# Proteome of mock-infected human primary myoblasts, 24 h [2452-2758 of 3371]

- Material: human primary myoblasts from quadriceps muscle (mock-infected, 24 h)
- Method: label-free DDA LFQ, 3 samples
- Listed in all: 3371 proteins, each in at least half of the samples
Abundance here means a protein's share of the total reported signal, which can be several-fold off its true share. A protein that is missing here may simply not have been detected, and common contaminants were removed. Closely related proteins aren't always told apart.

Gene name,Accession,Protein name,Abundance (ppm)
MMGT1,Q8N4V1,ER membrane protein complex subunit 5,10
RPA3,P35244,Replication protein A 14 kDa subunit,10
GCC1,Q96CN9,GRIP and coiled-coil domain-containing protein 1,10
HTATSF1,O43719,17S U2 SnRNP complex component HTATSF1,10
SMARCA5,O60264,SWI/SNF-related matrix-associated actin-dependent regulator of chromatin subfamily A member 5,10
NAPG,Q99747,Gamma-soluble NSF attachment protein,10
PRPF4,O43172,U4/U6 small nuclear ribonucleoprotein Prp4,10
CSNK1A1,P48729,Casein kinase I isoform alpha,10
SH3PXD2B,A1X283,SH3 and PX domain-containing protein 2B,10
HMGCL,P35914,"Hydroxymethylglutaryl-CoA lyase, mitochondrial",10
DIS3,Q9Y2L1,Exosome complex exonuclease RRP44,10
GSK3B,P49841,Glycogen synthase kinase-3 beta,10
ARL6IP1,Q15041,ADP-ribosylation factor-like protein 6-interacting protein 1,10
PSIP1,O75475,PC4 and SFRS1-interacting protein,10
GAK,O14976,Cyclin-G-associated kinase,10
TOMM5,Q8N4H5,Mitochondrial import receptor subunit TOM5 homolog,10
VTI1B,Q9UEU0,Vesicle transport through interaction with t-SNAREs homolog 1B,10
MTA2,O94776,Metastasis-associated protein MTA2,10
EHBP1L1,Q8N3D4,EH domain-binding protein 1-like protein 1,10
NTPCR,Q9BSD7,Cancer-related nucleoside-triphosphatase,10
EFL1,Q7Z2Z2,Elongation factor-like GTPase 1,10
ABHD10,Q9NUJ1,"Palmitoyl-protein thioesterase ABHD10, mitochondrial",10
NOMO1,Q15155,BOS complex subunit NOMO1,10
CNN1,P51911,Calponin-1,10
AP1S1,P61966,AP-1 complex subunit sigma-1A,10
FILIP1L,Q4L180,Filamin A-interacting protein 1-like,10
PIN4,Q9Y237,Peptidyl-prolyl cis-trans isomerase NIMA-interacting 4,10
MTR,Q99707,Methionine synthase,10
PRPF31,Q8WWY3,U4/U6 small nuclear ribonucleoprotein Prp31,10
TMF1,P82094,TATA element modulatory factor,10
CPT1A,P50416,"Carnitine O-palmitoyltransferase 1, liver isoform",10
UBE2O,Q9C0C9,(E3-independent) E2 ubiquitin-conjugating enzyme,10
GOLT1B,Q9Y3E0,Vesicle transport protein GOT1B,10
GALK1,P51570,Galactokinase,10
RNF114,Q9Y508,E3 ubiquitin-protein ligase RNF114,10
ABCF2,Q9UG63,ATP-binding cassette sub-family F member 2,10
SCYL1,Q96KG9,N-terminal kinase-like protein,10
EFHD1,Q9BUP0,EF-hand domain-containing protein D1,10
SGPL1,O95470,Sphingosine-1-phosphate lyase 1,10
PLCD1,P51178,"1-phosphatidylinositol 4,5-bisphosphate phosphodiesterase delta-1",10
YES1,P07947,Tyrosine-protein kinase Yes,10
CACNA2D1,P54289,Voltage-dependent calcium channel subunit alpha-2/delta-1,10
SEC62,Q99442,Translocation protein SEC62,10
MAPKAPK2,P49137,MAP kinase-activated protein kinase 2,10
TCERG1,O14776,Transcription elongation regulator 1,10
SUPT5H,O00267,Transcription elongation factor SPT5,9.9
IFI16,Q16666,Gamma-interferon-inducible protein 16,9.9
BACC1,Q8IXM2,BPTF-associated chromatin complex component 1,9.9
HSPB2,Q16082,Heat shock protein beta-2,9.9
MALT1,Q9UDY8,Mucosa-associated lymphoid tissue lymphoma translocation protein 1,9.8
MICOS13,Q5XKP0,MICOS complex subunit MIC13,9.8
NCBP2,P52298,Nuclear cap-binding protein subunit 2,9.8
DNAJC5,Q9H3Z4,DnaJ homolog subfamily C member 5,9.8
NECTIN2,Q92692,Nectin-2,9.8
RTN2,O75298,Reticulon-2,9.8
SELENOS,Q9BQE4,Selenoprotein S,9.8
BCAS2,O75934,Pre-mRNA-splicing factor SPF27,9.8
RIMOC1,A6NDU8,RAB7A-interacting MON1-CCZ1 complex subunit 1,9.8
PATL1,Q86TB9,Protein PAT1 homolog 1,9.7
CTIF,O43310,CBP80/20-dependent translation initiation factor,9.7
DCTN6,O00399,Dynactin subunit 6,9.7
LUM,P51884,Lumican,9.7
CETN2,P41208,Centrin-2,9.7
ARRB1,P49407,Beta-arrestin-1,9.6
VAMP2,P63027,Vesicle-associated membrane protein 2,9.6
COG5,Q9UP83,Conserved oligomeric Golgi complex subunit 5,9.6
TMEM30A/TMEM30B,Q9NV96,Cell cycle control protein 50A,9.6
DR1,Q01658,Protein Dr1,9.6
DLGAP4,Q9Y2H0,Disks large-associated protein 4,9.6
HK2,P52789,Hexokinase-2,9.6
OSBPL9,Q96SU4,Oxysterol-binding protein-related protein 9,9.5
ARFGEF1,Q9Y6D6,Brefeldin A-inhibited guanine nucleotide-exchange protein 1,9.5
NUMB,P49757,Protein numb homolog,9.5
PNLIP,P16233,Pancreatic triacylglycerol lipase,9.5
DCUN1D1,Q96GG9,DCN1-like protein 1,9.5
MRI1,Q9BV20,Methylthioribose-1-phosphate isomerase,9.5
PPP1R8,Q12972,Nuclear inhibitor of protein phosphatase 1,9.5
ERBIN,Q96RT1,Erbin,9.5
UCK2,Q9BZX2,Uridine-cytidine kinase 2,9.5
GGA1,Q9UJY5,ADP-ribosylation factor-binding protein GGA1,9.4
TBC1D15,Q8TC07,TBC1 domain family member 15,9.4
WASH3P/WASH2P/WASHC1,C4AMC7,Putative WAS protein family homolog 3,9.4
CYP20A1,Q6UW02,Cytochrome P450 20A1,9.4
PPIH,O43447,Peptidyl-prolyl cis-trans isomerase H,9.4
NDUFA10,O95299,"NADH dehydrogenase [ubiquinone] 1 alpha subcomplex subunit 10, mitochondrial",9.4
APOL2,Q9BQE5,Apolipoprotein L2,9.4
NUP88,Q99567,Nuclear pore complex protein Nup88,9.3
NAA25,Q14CX7,"N-alpha-acetyltransferase 25, NatB auxiliary subunit",9.3
RPAP3,Q9H6T3,RNA polymerase II-associated protein 3,9.3
STX5,Q13190,Syntaxin-5,9.3
MAVS,Q7Z434,Mitochondrial antiviral-signaling protein,9.3
CAPG,P40121,Macrophage-capping protein,9.3
BABAM1,Q9NWV8,BRISC and BRCA1-A complex member 1,9.3
NDUFB10,O96000,NADH dehydrogenase [ubiquinone] 1 beta subcomplex subunit 10,9.3
TIMP2,P16035,Metalloproteinase inhibitor 2,9.2
PRKCI,P41743,Protein kinase C iota type,9.2
TRIP12,Q14669,E3 ubiquitin-protein ligase TRIP12,9.2
PLRG1,O43660,Pleiotropic regulator 1,9.2
HDHD2,Q9H0R4,Haloacid dehalogenase-like hydrolase domain-containing protein 2,9.2
HNRNPLL,Q8WVV9,Heterogeneous nuclear ribonucleoprotein L-like,9.2
MYO1D,O94832,Unconventional myosin-Id,9.2
EIF4EBP2,Q13542,Eukaryotic translation initiation factor 4E-binding protein 2,9.2
ZC3HAV1L,Q96H79,Zinc finger CCCH-type antiviral protein 1-like,9.2
YTHDC1,Q96MU7,YTH domain-containing protein 1,9.2
GLRX5,Q86SX6,"Glutaredoxin-related protein 5, mitochondrial",9.1
EIF2B5,Q13144,Translation initiation factor eIF2B subunit epsilon,9.1
CCNY,Q8ND76,Cyclin-Y,9.1
NAXD,Q8IW45,ATP-dependent (S)-NAD(P)H-hydrate dehydratase,9.1
SH3BP4,Q9P0V3,SH3 domain-binding protein 4,9.1
PPP6R3,Q5H9R7,Serine/threonine-protein phosphatase 6 regulatory subunit 3,9.1
CLPX,O76031,"ATP-dependent clpX-like chaperone, mitochondrial",9.1
FHL3,Q13643,Four and a half LIM domains protein 3,9
SLC8A1,P32418,Sodium/calcium exchanger 1,9
UBTF,P17480,Nucleolar transcription factor 1,9
TSC22D1,Q15714,TSC22 domain family protein 1,9
AGO2,Q9UKV8,Protein argonaute-2,9
POLDIP3,Q9BY77,Polymerase delta-interacting protein 3,8.9
ALG2,Q9H553,"Alpha-1,3/1,6-mannosyltransferase ALG2",8.9
USP15,Q9Y4E8,Ubiquitin carboxyl-terminal hydrolase 15,8.9
COA3,Q9Y2R0,"Cytochrome c oxidase assembly factor 3 homolog, mitochondrial",8.9
POGLUT1,Q8NBL1,Protein O-glucosyltransferase 1,8.9
PDE12,Q6L8Q7,"2',5'-phosphodiesterase 12",8.9
DNAJC1,Q96KC8,DnaJ homolog subfamily C member 1,8.8
ANK2,Q01484,Ankyrin-2,8.8
ACYP2,P14621,Acylphosphatase-2,8.8
VAV2,P52735,Guanine nucleotide exchange factor VAV2,8.8
TUBGCP2,Q9BSJ2,Gamma-tubulin complex component 2,8.8
TRIR,Q9BQ61,Telomerase RNA component interacting RNase,8.8
ACYP1,P07311,Acylphosphatase-1,8.8
BORCS7,Q96B45,BLOC-1-related complex subunit 7,8.8
ANKRD17,O75179,Ankyrin repeat domain-containing protein 17,8.7
NUP62,P37198,Nuclear pore glycoprotein p62,8.7
LHPP,Q9H008,Phospholysine phosphohistidine inorganic pyrophosphate phosphatase,8.7
NIF3L1,Q9GZT8,NIF3-like protein 1,8.7
CDC37L1,Q7L3B6,Hsp90 co-chaperone Cdc37-like 1,8.7
NIPSNAP1,Q9BPW8,Protein NipSnap homolog 1,8.7
PEX11B,O96011,Peroxisomal membrane protein 11B,8.7
COG4,Q9H9E3,Conserved oligomeric Golgi complex subunit 4,8.7
HEATR5A,Q86XA9,HEAT repeat-containing protein 5A,8.7
TPMT,P51580,Thiopurine S-methyltransferase,8.7
LIMCH1,Q9UPQ0,LIM and calponin homology domains-containing protein 1,8.7
EIF2B3,Q9NR50,Translation initiation factor eIF2B subunit gamma,8.6
COX7C,P15954,"Cytochrome c oxidase subunit 7C, mitochondrial",8.6
IDH3G,P51553,"Isocitrate dehydrogenase [NAD] subunit gamma, mitochondrial",8.6
LCMT1,Q9UIC8,Leucine carboxyl methyltransferase 1,8.6
GATD1,Q8NB37,Glutamine amidotransferase-like class 1 domain-containing protein 1,8.6
PIGT,Q969N2,GPI-anchor transamidase component PIGT,8.5
POLR2H,P52434,"DNA-directed RNA polymerases I, II, and III subunit RPABC3",8.5
KDSR,Q06136,3-ketodihydrosphingosine reductase,8.5
ECHDC1,Q9NTX5,Ethylmalonyl-CoA decarboxylase,8.5
OTUD4,Q01804,OTU domain-containing protein 4,8.5
TIMM8A,O60220,Mitochondrial import inner membrane translocase subunit Tim8 A,8.5
RBMS2,Q15434,"RNA-binding motif, single-stranded-interacting protein 2",8.5
DCPS,Q96C86,m7GpppX diphosphatase,8.5
NASP,P49321,Nuclear autoantigenic sperm protein,8.5
TOP2B,Q02880,DNA topoisomerase 2-beta,8.5
MTX1,Q13505,Metaxin-1,8.4
CTBP2,P56545,C-terminal-binding protein 2,8.4
KIF13B,Q9NQT8,Kinesin-like protein KIF13B,8.4
SSH1,Q8WYL5,Protein phosphatase Slingshot homolog 1,8.4
COL2A1,P02458,Collagen alpha-1(II) chain,8.4
LARP7,Q4G0J3,La-related protein 7,8.4
NEDD4,P46934,E3 ubiquitin-protein ligase NEDD4,8.4
CHMP7,Q8WUX9,Charged multivesicular body protein 7,8.3
TUFT1,Q9NNX1,Tuftelin,8.3
DOK1,Q99704,Docking protein 1,8.3
LARP4,Q71RC2,La-related protein 4,8.3
RBX1,P62877,E3 ubiquitin-protein ligase RBX1,8.3
PELP1,Q8IZL8,"Proline-, glutamic acid- and leucine-rich protein 1",8.3
CCS,O14618,Copper chaperone for superoxide dismutase,8.3
TGFBRAP1,Q8WUH2,Transforming growth factor-beta receptor-associated protein 1,8.3
RRP1,P56182,Ribosomal RNA processing protein 1 homolog A,8.3
ELOVL1,Q9BW60,Very long chain fatty acid elongase 1,8.2
PIP4K2C,Q8TBX8,Phosphatidylinositol 5-phosphate 4-kinase type-2 gamma,8.2
OTUD6B,Q8N6M0,Deubiquitinase OTUD6B,8.2
SMG9,Q9H0W8,Nonsense-mediated mRNA decay factor SMG9,8.2
GTF2F1,P35269,General transcription factor IIF subunit 1,8.2
NOC2L,Q9Y3T9,Nucleolar complex protein 2 homolog,8.1
DDX19B,Q9UMR2,ATP-dependent RNA helicase DDX19B,8.1
BAG5,Q9UL15,BAG family molecular chaperone regulator 5,8.1
PREPL,Q4J6C6,Prolyl endopeptidase-like,8.1
PTGES2,Q9H7Z7,Prostaglandin E synthase 2,8.1
PRPH,P41219,Peripherin,8.1
KIF1B,O60333,Kinesin-like protein KIF1B,8.1
DDX50,Q9BQ39,ATP-dependent RNA helicase DDX50,8.1
OCRL,Q01968,Inositol polyphosphate 5-phosphatase OCRL,8.1
ADO,Q96SZ5,2-aminoethanethiol dioxygenase,8.1
ZC3H18,Q86VM9,Zinc finger CCCH domain-containing protein 18,8.1
CPSF3,Q9UKF6,Cleavage and polyadenylation specificity factor subunit 3,8.1
GOLM2,Q6P4E1,Protein GOLM2,8.1
RPF2,Q9H7B2,Ribosome production factor 2 homolog,8
RIPOR1,Q6ZS17,Rho family-interacting cell polarization regulator 1,8
MIX23,Q4VC31,Protein MIX23,8
S100A2,P29034,Protein S100-A2,8
MTMR9,Q96QG7,Myotubularin-related protein 9,8
ADAM9,Q13443,Disintegrin and metalloproteinase domain-containing protein 9,8
TRIM21,P19474,E3 ubiquitin-protein ligase TRIM21,8
SUMF1,Q8NBK3,Formylglycine-generating enzyme,7.9
ILKAP,Q9H0C8,Integrin-linked kinase-associated serine/threonine phosphatase 2C,7.9
PPP1R21,Q6ZMI0,Protein phosphatase 1 regulatory subunit 21,7.9
IFT25,Q9Y547,Intraflagellar transport protein 25 homolog,7.9
PRPS2,P11908,Ribose-phosphate pyrophosphokinase 2,7.9
PIK3R4,Q99570,Phosphoinositide 3-kinase regulatory subunit 4,7.8
MECP2,P51608,Methyl-CpG-binding protein 2,7.8
MGLL,Q99685,Monoglyceride lipase,7.8
RP2,O75695,Protein XRP2,7.8
RBM26,Q5T8P6,RNA-binding protein 26,7.8
KLC4,Q9NSK0,Kinesin light chain 4,7.8
MPDZ,O75970,Multiple PDZ domain protein,7.8
ZNRD2,O60232,Protein ZNRD2,7.8
CNRIP1,Q96F85,CB1 cannabinoid receptor-interacting protein 1,7.8
ENSA,O43768,Alpha-endosulfine,7.8
PWP1,Q13610,Periodic tryptophan protein 1 homolog,7.8
TBCEL,Q5QJ74,Tubulin-specific chaperone cofactor E-like protein,7.8
PPP6R1,Q9UPN7,Serine/threonine-protein phosphatase 6 regulatory subunit 1,7.8
CLNS1A,P54105,Methylosome subunit pICln,7.8
PACSIN3,Q9UKS6,Protein kinase C and casein kinase substrate in neurons protein 3,7.7
VAC14,Q08AM6,Protein VAC14 homolog,7.7
MVD,P53602,Diphosphomevalonate decarboxylase,7.6
UBE3C,Q15386,Ubiquitin-protein ligase E3C,7.6
GPC1,P35052,Glypican-1,7.6
ARFIP2,P53365,Arfaptin-2,7.6
ZC3H4,Q9UPT8,Zinc finger CCCH domain-containing protein 4,7.6
MON2,Q7Z3U7,Protein MON2 homolog,7.6
CFAP20,Q9Y6A4,Cilia- and flagella-associated protein 20,7.6
GOSR1,O95249,Golgi SNAP receptor complex member 1,7.6
MSRB3,Q8IXL7,Methionine-R-sulfoxide reductase B3,7.6
CDC34,P49427,Ubiquitin-conjugating enzyme E2 R1,7.6
C11orf54,Q9H0W9,Ester hydrolase C11orf54,7.6
SCPEP1,Q9HB40,Retinoid-inducible serine carboxypeptidase,7.5
CC2D1A,Q6P1N0,Coiled-coil and C2 domain-containing protein 1A,7.5
DAD1,P61803,Dolichyl-diphosphooligosaccharide--protein glycosyltransferase subunit DAD1,7.5
POLR2A,P24928,DNA-directed RNA polymerase II subunit RPB1,7.5
LGALS7,P47929,Galectin-7,7.5
SIRT2,Q8IXJ6,NAD-dependent protein deacetylase sirtuin-2,7.5
WDR43,Q15061,WD repeat-containing protein 43,7.5
SNTB2,Q13425,Beta-2-syntrophin,7.5
NOC3L,Q8WTT2,Nucleolar complex protein 3 homolog,7.5
NHP2,Q9NX24,H/ACA ribonucleoprotein complex subunit 2,7.4
FUNDC2,Q9BWH2,FUN14 domain-containing protein 2,7.4
NCOA5,Q9HCD5,Nuclear receptor coactivator 5,7.4
CSTF3,Q12996,Cleavage stimulation factor subunit 3,7.4
NOL6,Q9H6R4,Nucleolar protein 6,7.4
MTSS2,Q765P7,Protein MTSS 2,7.4
PTBP3,O95758,Polypyrimidine tract-binding protein 3,7.4
PLEKHA2,Q9HB19,Pleckstrin homology domain-containing family A member 2,7.4
ADPRH,P54922,ADP-ribosylhydrolase ARH1,7.4
PUDP,Q08623,Pseudouridine-5'-phosphatase,7.4
ANKRD52,Q8NB46,Serine/threonine-protein phosphatase 6 regulatory ankyrin repeat subunit C,7.4
NT5C,Q8TCD5,"5'(3')-deoxyribonucleotidase, cytosolic type",7.3
BAIAP2,Q9UQB8,BAR/IMD domain-containing adapter protein 2,7.3
GNA13,Q14344,Guanine nucleotide-binding protein subunit alpha-13,7.3
FEN1,P39748,Flap endonuclease 1,7.3
GRIPAP1,Q4V328,GRIP1-associated protein 1,7.3
TIMM8B,Q9Y5J9,Mitochondrial import inner membrane translocase subunit Tim8 B,7.3
TBC1D17,Q9HA65,TBC1 domain family member 17,7.3
CERT1,Q9Y5P4,Ceramide transfer protein,7.3
RECK,O95980,Reversion-inducing cysteine-rich protein with Kazal motifs,7.3
PPP1R13L,Q8WUF5,RelA-associated inhibitor,7.3
H6PD,O95479,GDH/6PGL endoplasmic bifunctional protein,7.3
COG7,P83436,Conserved oligomeric Golgi complex subunit 7,7.3
ZFPL1,O95159,Zinc finger protein-like 1,7.2
STRIP1,Q5VSL9,Striatin-interacting protein 1,7.2
APOBEC3C/APOBEC3F/APOBEC3D,Q9NRW3,DNA dC->dU-editing enzyme APOBEC-3C,7.2
COPS7B,Q9H9Q2,COP9 signalosome complex subunit 7b,7.2
ZRANB2,O95218,Zinc finger Ran-binding domain-containing protein 2,7.2
WDR12,Q9GZL7,Ribosome biogenesis protein WDR12,7.2
DIP2B,Q9P265,Disco-interacting protein 2 homolog B,7.2
CRYZL1,O95825,Quinone oxidoreductase-like protein 1,7.2
NDUFAF2,Q8N183,NADH dehydrogenase [ubiquinone] 1 alpha subcomplex assembly factor 2,7.2
RTL8C/RTL8B,A6ZKI3,Retrotransposon Gag-like protein 8C,7.2
SULF1,Q8IWU6,Extracellular sulfatase Sulf-1,7.2
PDE6D,O43924,"Retinal rod rhodopsin-sensitive cGMP 3',5'-cyclic phosphodiesterase subunit delta",7.1
METTL26,Q96S19,Methyltransferase-like 26,7.1
SMARCE1,Q969G3,SWI/SNF-related matrix-associated actin-dependent regulator of chromatin subfamily E member 1,7.1
SGSH,P51688,N-sulphoglucosamine sulphohydrolase,7.1
GLUL,P15104,Glutamine synthetase,7.1
SMARCC2,Q8TAQ2,SWI/SNF complex subunit SMARCC2,7.1
HABP2,Q14520,Factor VII-activating protease,7.1
AP4B1,Q9Y6B7,AP-4 complex subunit beta-1,7.1
BCL10,O95999,B-cell lymphoma/leukemia 10,7.1
PCID2,Q5JVF3,PCI domain-containing protein 2,7.1
TBC1D9B,Q66K14,TBC1 domain family member 9B,7.1
PDCD4,Q53EL6,Programmed cell death protein 4,7.1
WBP11,Q9Y2W2,WW domain-binding protein 11,7.1
TRAPPC5,Q8IUR0,Trafficking protein particle complex subunit 5,7.1
EIPR1,Q53HC9,EARP and GARP complex-interacting protein 1,7.1
REPS1,Q96D71,RalBP1-associated Eps domain-containing protein 1,7
TRAF6,Q9Y4K3,TNF receptor-associated factor 6,7
JUP,P14923,Junction plakoglobin,7
NXF1,Q9UBU9,Nuclear RNA export factor 1,7
TIMM50,Q3ZCQ8,Mitochondrial import inner membrane translocase subunit TIM50,6.9
BCAR3,O75815,Breast cancer anti-estrogen resistance protein 3,6.9
ATG7,O95352,Ubiquitin-like modifier-activating enzyme ATG7,6.9
RRP15,Q9Y3B9,RRP15-like protein,6.9
CUX1,Q13948,Protein CASP,6.9
NDUFB9,Q9Y6M9,NADH dehydrogenase [ubiquinone] 1 beta subcomplex subunit 9,6.9
TNPO3,Q9Y5L0,Transportin-3,6.9
PEX19,P40855,Peroxisomal biogenesis factor 19,6.9
ITCH,Q96J02,E3 ubiquitin-protein ligase Itchy homolog,6.9
PIH1D1,Q9NWS0,PIH1 domain-containing protein 1,6.9
CDKN2AIP,Q9NXV6,CDKN2A-interacting protein,6.9
HTRA2,O43464,"Serine protease HTRA2, mitochondrial",6.9
GALM,Q96C23,Galactose mutarotase,6.9
CRELD1,Q96HD1,Protein disulfide isomerase CRELD1,6.9
DCLK1,O15075,Serine/threonine-protein kinase DCLK1,6.9
RBM17,Q96I25,Splicing factor 45,6.8